Inter-alpha-trypsin inhibitor heavy chain H3 (ITIH3) in Homo sapiens

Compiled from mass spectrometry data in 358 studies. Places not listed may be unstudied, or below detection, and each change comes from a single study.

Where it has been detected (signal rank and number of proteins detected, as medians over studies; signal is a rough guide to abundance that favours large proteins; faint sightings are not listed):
exhaled breath condensate (Homo sapiens with Mycobacterium tuberculosis); rank 20 of 240 (1 study)
surgical drain fluid; rank 140 of 1700 (1 study)
exhaled breath condensate; rank 56 of 270 (1 study)
aortic valve; rank 260 of 3800 (1 study)
mural thrombus; rank 180 of 1700 (1 study)
cord blood plasma; rank 54 of 150 (1 study)
drain fluid; rank 190 of 1500 (1 study)
myocardium; rank 380 of 6000 (1 study)
liver spheroids; rank 390 of 5900 (1 study)
anterior lens capsule; rank 430 of 5500 (1 study)
blood plasma (Homo sapiens with Severe acute respiratory syndrome coronavirus 2); rank 100 of 290 (1 study)
synovial fluid; rank 100 of 310 (3 studies, 100 to 120)
blood serum; rank 110 of 330 (32 studies, middle half 95 to 130)
follicular fluid; rank 150 of 590 (2 studies, 130 to 170)
bile; rank 290 of 2000 (2 studies, 270 to 300)
blood plasma; rank 110 of 320 (73 studies, middle half 91 to 130)
mitral valve; rank 290 of 1900 (2 studies, 240 to 340)
blood; rank 200 of 760 (2 studies, 83 to 310)
sonicate fluid; rank 340 of 1900 (2 studies, 270 to 420)
wound fluid; rank 230 of 750 (1 study)
dermal interstitial fluid; rank 190 of 480 (1 study)
liver perfusate; rank 120 of 170 (1 study)
pleura; rank 680 of 5500 (1 study)
seroma fluid; rank 130 of 210 (1 study)
gingival crevicular fluid (Homo sapiens with microbial community); rank 480 of 2500 (1 study)
carotid atherosclerotic plaque; rank 680 of 4400 (1 study)
interventricular septum; rank 800 of 5400 (1 study)
bile duct; rank 740 of 4600 (1 study)
kidney perfusate; rank 200 of 310 (1 study)
thrombus; rank 540 of 2300 (1 study)
pancreatic tumor stroma; rank 520 of 1900 (1 study)
bronchoalveolar lavage fluid; rank 520 of 1800 (5 studies, 320 to 1700)
bronchoalveolar lavage fluid (Homo sapiens with Severe acute respiratory syndrome coronavirus 2); rank 330 of 720 (1 study)
amniotic fluid; rank 510 of 1700 (2 studies, 490 to 540)
aqueous humor; rank 350 of 780 (5 studies, 320 to 560)
vitreous humor; rank 340 of 650 (2 studies, 220 to 460)
breast; rank 1000 of 5900 (3 studies, 680 to 2400)
cerebrospinal fluid; rank 370 of 780 (21 studies, middle half 280 to 480)
intermediate monocytes; rank 890 of 4100 (1 study)
metastatic pancreatic ductal adenocarcinoma tumor; rank 1200 of 7000 (1 study)
hepatocyte spheroids; rank 830 of 3200 (3 studies, 610 to 930)
gingival crevicular fluid; rank 450 of 880 (1 study)
meninges; rank 830 of 2800 (2 studies, 760 to 900)
trigeminal ganglion; rank 760 of 2300 (1 study)
nasal secretions; rank 620 of 1400 (1 study)
carotid artery; rank 770 of 2200 (1 study)
femoral artery; rank 1000 of 3600 (1 study)
sural nerve; rank 520 of 920 (1 study)
lymph node perfusate; rank 690 of 1500 (1 study)
ovarian carcinoma; rank 1200 of 4400 (1 study)
olfactory mucosa; rank 1100 of 3300 (1 study)
synovial membrane; rank 1600 of 7000 (1 study)
outer annulus fibrosus; rank 770 of 1500 (1 study)
liver metastasis; rank 1700 of 7000 (1 study)
nasal mucosa; rank 1300 of 4000 (1 study)
pancreatic tumor; rank 1500 of 5100 (4 studies, 1000 to 1900)
lung; rank 1400 of 4600 (6 studies, 870 to 2700)
glioblastoma tumor; rank 1200 of 3100 (1 study)
ovary; rank 1000 of 2300 (1 study)
uterine fluid; rank 1100 of 2400 (1 study)
right atrium; rank 1700 of 5200 (2 studies, 1500 to 1900)
skull; rank 1500 of 4200 (2 studies, 780 to 2200)
left atrium; rank 1700 of 5300 (1 study)
dermis; rank 990 of 1800 (2 studies, 380 to 1600)
breast tumor; rank 1500 of 3900 (4 studies, 850 to 2300)
placenta; rank 1200 of 2500 (1 study)
left ventricle; rank 1900 of 5600 (4 studies, 1300 to 3500)
pancreatic stroma; rank 1100 of 2000 (1 study)
subcutaneous adipose tissue; rank 1600 of 3900 (3 studies, 1000 to 2100)
blood platelets; rank 1600 of 4100 (1 study)
infrarenal aorta; rank 1200 of 2300 (1 study)
colon goblet cells; rank 2100 of 6800 (1 study)
craniopharyngioma; rank 1900 of 5300 (1 study)
tumor interstitial fluid; rank 1300 of 2200 (1 study)
pancreatic neuroendocrine neoplasm; rank 2300 of 7000 (1 study)
visceral adipose tissue; rank 1200 of 2000 (2 studies, 960 to 1500)
colon; rank 2100 of 5800 (2 studies, 1600 to 2600)
tonsil; rank 1300 of 2200 (1 study)
tear fluid; rank 1600 of 3100 (4 studies, 990 to 1700)
left ventricle myocardium; rank 1500 of 2700 (1 study)
colon submucosa/wall; rank 1600 of 3000 (1 study)
heart left ventricle; rank 2400 of 6800 (2 studies, 2200 to 2600)
kidney; rank 2000 of 4500 (1 study)
skin; rank 1900 of 3700 (7 studies, 930 to 3000)
thoracic aorta; rank 2500 of 6800 (1 study)
ovarian tumor; rank 2700 of 7300 (3 studies, 2400 to 2900)
left atrial appendage; rank 1500 of 2200 (1 study)
adrenal gland; rank 2700 of 6900 (2 studies, 2200 to 3200)
kidney tubulointerstitium; rank 2700 of 6800 (1 study)
hepatocytes; rank 2200 of 4600 (4 studies, 890 to 3100)
Ewing sarcoma xenograft tumors (Homo sapiens with Mus musculus); rank 2500 of 5600 (1 study)
skeletal muscle; rank 2400 of 4900 (2 studies, 2300 to 2400)
fibroblastic foci; rank 1800 of 2700 (1 study)
right atrial appendage; rank 2200 of 3900 (1 study)
urinary bladder; rank 2300 of 4600 (1 study)
liver; rank 2400 of 4900 (13 studies, middle half 2000 to 3100)
skull bone marrow; rank 2300 of 4300 (1 study)
pelvis; rank 2600 of 5400 (1 study)
Huh7 xenograft tumor (Homo sapiens with Mus musculus); rank 2500 of 4400 (1 study)
high-grade glioma; rank 2700 of 4600 (1 study)
naive T cells; rank 2900 of 5400 (1 study)
soleus muscle; rank 2400 of 3600 (1 study)
colon mucosa; rank 2600 of 4200 (3 studies, 1600 to 2800)
CD4+CCR6+ T cells; rank 2800 of 5000 (1 study)
lung tumor; rank 3300 of 6600 (3 studies, 2600 to 3800)
exocrine pancreas parenchyma; rank 3100 of 5900 (1 study)
colorectal tumor; rank 3200 of 6100 (3 studies, 1600 to 3800)
thyroid gland; rank 2600 of 4100 (2 studies, 2500 to 2700)
Merkel cell carcinoma xenograft tumor (Homo sapiens with Mus musculus); rank 4200 of 11000 (1 study)
melanoma; rank 3200 of 6100 (2 studies, 3100 to 3400)
head and neck squamous cell carcinoma tumor; rank 4100 of 9200 (1 study)
vertebra; rank 3300 of 5700 (1 study)
vertebra bone marrow; rank 3200 of 5400 (1 study)
oral squamous cell carcinoma; rank 3000 of 4600 (1 study)
pelvis bone marrow; rank 3600 of 5500 (1 study)
peripheral blood mononuclear cells; rank 4100 of 6500 (2 studies, 4000 to 4200)

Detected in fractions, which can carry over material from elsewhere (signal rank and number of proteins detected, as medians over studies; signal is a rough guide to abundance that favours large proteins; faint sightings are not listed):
ascites, extracellular vesicles; rank 24 of 1600 (2 studies, 6 to 42)
blood, depleted of abundant proteins; rank 23 of 710 (1 study)
blood serum, extracellular vesicles (Homo sapiens with Mycobacterium tuberculosis); rank 41 of 390 (1 study)
blood serum, extracellular vesicles; rank 62 of 580 (2 studies, 51 to 73)
blood plasma, depleted of abundant proteins; rank 64 of 520 (34 studies, middle half 52 to 78)
blood plasma, depleted of abundant proteins (Homo sapiens with Salmonella enterica); rank 53 of 350 (1 study)
blood serum, depleted of abundant proteins; rank 69 of 570 (13 studies, middle half 59 to 78)
ascites, depleted of abundant proteins; rank 68 of 420 (1 study)
synovial fluid, depleted of abundant proteins; rank 66 of 350 (1 study)
blood plasma, extracellular vesicles (Homo sapiens with Leishmania infantum); rank 69 of 300 (1 study)
kidney machine perfusate, depleted of abundant proteins; rank 98 of 600 (1 study)
HepG2 cells, culture medium; rank 140 of 1100 (1 study)
blood plasma, extracellular vesicles; rank 140 of 930 (5 studies, 19 to 220)
aortic valve, core matrisome extract; rank 160 of 740 (1 study)
wound fluid, peptide fraction (<30 kDa filtrate); rank 180 of 840 (1 study)
amniotic fluid, depleted of abundant proteins (Homo sapiens with Human cytomegalovirus); rank 200 of 960 (1 study)
hemodialysis filter membrane eluate, eluate; rank 230 of 1000 (1 study)
leukocyte- and platelet-rich fibrin, culture medium; rank 230 of 900 (1 study)
bronchoalveolar lavage fluid, depleted of abundant proteins; rank 360 of 1700 (1 study)

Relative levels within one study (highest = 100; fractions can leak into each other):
fractions of blood plasma: depleted of abundant proteins 100, whole 56, extracellular vesicles 49

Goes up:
term vs second trimester gestation — extracellular vesicles isolated from human amniotic fluid — 2.1x (n=6)
biliary atresia vs healthy controls — blood plasma of infants — 1.5x (n=9)
COVID-19 pneumonia vs healthy donors — Top14 abundant-protein-depleted blood plasma from adult humans — 2x (n=10)
MIS-C acute stage vs febrile viral infection — blood plasma of children — 1.9x (n=16)
dilated cardiomyopathy vs healthy controls — blood plasma of adult humans depleted of 14 abundant proteins — 1.6x (n=25)
subacute spinal cord injury vs uninjured — blood plasma of adult humans — 1.8x (n=15)
cholangiocarcinoma vs normal — abundant-protein-depleted serum from human adults — 1.7x (n=10)
gastric carcinoma after surgery vs healthy controls — low molecular weight protein fraction of human serum — 1.7x (n=13)
COVID-19 patients vs healthy controls — high-abundance-protein-depleted serum from adult humans — 1.4x (n=7)
ARDS vs healthy controls — serum from human adults — 2.1x (n=5)
ventilator-associated pneumonia vs healthy controls — serum from human adults — 2.1x (n=4)
subarachnoid hemorrhage vs control — cerebrospinal fluid from human patients — 3.1x (n=4)
inflamed Crohn's disease vs non-IBD control — colon mucosa from surgical resections of humans — 2.7x (n=8)
neoplastic parenchyma vs histologically healthy acinar parenchyma — microdissected parenchymal regions of pancreas from pancreatic ductal adenocarcinoma patients — 1.6x (n=9)
aneurysm tissue without thrombus vs control aorta — infrarenal abdominal aorta tissue from human adults — 3.9x (n=5)
hepatocellular carcinoma tumor vs adjacent non-tumor tissue — liver tissue from patients with hepatocellular carcinoma — 2.6x (n=124)
hepatocellular carcinoma tumor vs matched adjacent non-tumor tissue — liver tissue of hepatocellular carcinoma patients — 3.1x (n=8)
pancreatic ductal adenocarcinoma vs normal — formalin-fixed paraffin-embedded pancreas tissue from people — quantified only in ductal adenocarcinoma (n=9)
elderly vs young adults — platelet-rich plasma from healthy human volunteers, depleted of high-abundance proteins — 4.3x (n=6)
CKD stage 5 vs healthy controls — urine of adult people — 56x (n=6)
CKD stage 5 vs CKD stage 1 — urine of adult people — 54x (n=9)
recipients 4 weeks after transplantation vs donors before transplantation — urine of people in living kidney transplantation — 3.6x (n=23)
reconditioning with whole blood vs decellularized — tissue-engineered human veins — 4.3x (n=15)

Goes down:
adrenocortical tumour vs normal adrenal tissue — adrenal gland tissue from children — 1.6x (n=32)
MIS-C fully recovered vs MIS-C acute stage — blood plasma of children — 2.5x (n=8)
1 month after liposomal amphotericin B treatment vs active disease before treatment — plasma-derived extracellular vesicles from patients with visceral leishmaniasis — 2.3x (n=3, technical repeats)
3 months after liposomal amphotericin B treatment vs active disease before treatment — plasma-derived extracellular vesicles from patients with visceral leishmaniasis — 3x (n=3, technical repeats)
7 days storage vs immediate processing, citrate tube — large extracellular vesicles isolated from blood plasma of healthy adults — 4.8x (n=3)
4 months after COVID-19 vs acute phase — serum from human adults depleted of abundant proteins — 2.1x (n=16)
triple-negative breast tumor vs matched adjacent non-tumor tissue — surgically resected breast tissue from patients with triple-negative breast cancer — 2.2x (n=9)
colorectal cancer tumor vs adjacent normal tissue — colon tissue from colorectal cancer patients — 1.9x (n=45)
diclofenac (6 h) vs untreated — primary human hepatocytes in culture — 1.5x (n=3)
postoperative leakage vs no leakage, day 1 after surgery — postoperative abdominal drain fluid from patients after pancreatic surgery — 1.8x (n=14)
postoperative leakage vs no leakage, day 3 after surgery — postoperative abdominal drain fluid from patients after pancreatic surgery — 1.7x (n=14)

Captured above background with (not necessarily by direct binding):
UV photo-crosslinked vs non-crosslinked — human serum proteins bound to EndoTAG-1 liposomes — 3.2x (n=6, technical repeats)
mouse anti-ITM2B pull-down vs mouse IgG control — anti-ITM2B immunoprecipitates from post-mortem human retina — 4.7x (n=3, technical repeats)

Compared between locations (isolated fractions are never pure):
anion exchange late peak vs early peak — guanidine-HCl extracts of thoracic aortic aneurysm tissue from patients — 4x lower (n=3)
EV-rich SEC fraction vs bulk protein SEC fraction — Homo sapiens ascites — 2.8x higher (n=12)
extracellular vesicles vs neat plasma — Homo sapiens blood plasma — 3.9x lower (n=2, technical repeats)
cerebrospinal fluid vs blood plasma, medulloblastoma patients — Homo sapiens extracellular vesicles — 2.3x lower (n=3)
cultured fibroblasts vs cultured keratinocytes — Homo sapiens — 9.8x higher (n=5)
hepatic stellate cells vs hepatocytes — Homo sapiens — quantified only in Hepatocytes (n=3)
liver sinusoidal endothelial cells vs hepatocytes — Homo sapiens — quantified only in Hepatocytes (n=3)
stroma vs tumor epithelium — Homo sapiens — 15x higher (n=15)
red blood cells vs dermal interstitial fluid — Homo sapiens — 15x lower (n=5)
subacromial bursa vs supraspinatus tendon — Homo sapiens — 2.4x lower (n=7)